**Dpysl2 – Dihydropyrimidinase-related protein 2, Cricetulus griseus**

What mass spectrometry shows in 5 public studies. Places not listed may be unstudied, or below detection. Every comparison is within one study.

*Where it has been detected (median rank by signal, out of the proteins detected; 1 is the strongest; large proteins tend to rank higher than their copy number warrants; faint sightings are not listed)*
* CHO-K1 cells	rank 410 of 3700 (4 studies, 170 to 700)
* CHO-K1GS cells	rank 990 of 4700 (1 study)

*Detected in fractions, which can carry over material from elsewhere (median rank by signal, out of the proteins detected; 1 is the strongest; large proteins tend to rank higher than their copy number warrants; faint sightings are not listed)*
* CHO cells, culture medium	rank 310 of 1400 (1 study)